**Frmd5, FERM domain-containing protein 5, Mus musculus**

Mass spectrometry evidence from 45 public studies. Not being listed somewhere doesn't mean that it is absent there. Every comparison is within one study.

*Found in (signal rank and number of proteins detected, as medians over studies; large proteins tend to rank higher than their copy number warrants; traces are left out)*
- brain endothelial cells  rank 1900 of 4300 (1 study)
- retina  rank 2400 of 6100 (5 studies, 2300 to 3800)
- forearm bone  rank 2500 of 6400 (1 study)
- femur  rank 2700 of 6200 (1 study)
- heart  rank 2500 of 5100 (6 studies, 1800 to 3700)
- pelvis  rank 2800 of 6100 (1 study)
- primary neurons  rank 3500 of 9200 (1 study)
- granulosa cells  rank 2200 of 3200 (1 study)
- dentate gyrus  rank 2700 of 4700 (1 study)
- cerebellum  rank 3200 of 6600 (3 studies, 2600 to 4100)
- MIN6 cells  rank 3800 of 8300 (1 study)
- nucleus pulposus  rank 2800 of 4300 (1 study)
- neural retina  rank 3500 of 6200 (2 studies, 2900 to 4200)
- thalamus  rank 4600 of 8800 (1 study)
- hippocampus  rank 3900 of 5800 (2 studies, 3300 to 4500)
- brain  rank 4400 of 7200 (10 studies, middle half 3600 to 4800)
- hypothalamus  rank 4500 of 7100 (3 studies, 3800 to 4800)
- cortical neurons  rank 4600 of 7300 (2 studies, 4200 to 5100)

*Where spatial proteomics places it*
- plasma membrane  cortical neurons

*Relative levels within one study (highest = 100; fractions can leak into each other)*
- dorsal spinal cord 100
- cerebellum 100, tectum 63, striatum 50, frontal cortex 43, down to olfactory bulb 27

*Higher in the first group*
- kidney of C57BL/6J mice; 4 weeks vs 1 week of age: 2.1x (n=10)

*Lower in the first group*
- hearts of adult C57BL/6J mice; Alpk3 W1538X mutant (control AAV9) vs wild type: 1.5x (n=5)
- Lin-negative leukemia stem cells sorted from spleens of leukemic mice; Slc6a6 (TauT) knockout vs wild type: 12x (n=5)
- spleen of C57BL/6J mice; 4 weeks vs 1 week of age: 1.5x (n=10)

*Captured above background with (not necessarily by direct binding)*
- biotinylated proteins captured from hippocampal CA1 pyramidal neurons of mice; PSD95 intrabody-TurboID vs control TurboID, AppNL-G-F mice, 1 month: quantified only in APP 1m PSD95 (n=4)
- biotinylated proteins captured from hippocampal CA1 pyramidal neurons of mice; PSD95 intrabody-TurboID vs control TurboID, wild-type mice, 6 months: quantified only in WT 6m PSD95 (n=4)

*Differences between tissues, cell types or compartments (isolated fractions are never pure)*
- Mus musculus; cerebellum vs frontal cortex: 2.3x higher (n=8)
- Mus musculus; dorsal spinal cord vs dorsal root ganglia: 2.3x higher (n=6)

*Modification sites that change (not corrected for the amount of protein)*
- S10 phosphorylation (Q6P5H6): cultured hippocampal neurons from mouse embryos (DIV21); high KCl (56 mM, 5 min) vs low KCl (5.6 mM, 5 min): 1.8x lower (n=4)
- S363 phosphorylation (Q6P5H6): cultured hippocampal neurons from mouse embryos (DIV21); high KCl (56 mM, 5 min) vs low KCl (5.6 mM, 5 min): 1.5x lower (n=4)
- S396 phosphorylation (Q6P5H6): left ventricle tissue of adult mice; enalapril and metoprolol vs saline, in sham-operated mice: 3.7x lower (n=6)
- T466 phosphorylation (Q6P5H6): hippocampus of adult male C57BL/6N mice; pilocarpine-induced status epilepticus vs mock treatment, both 4 h after, diazepam given to both: 1.4x higher (n=4)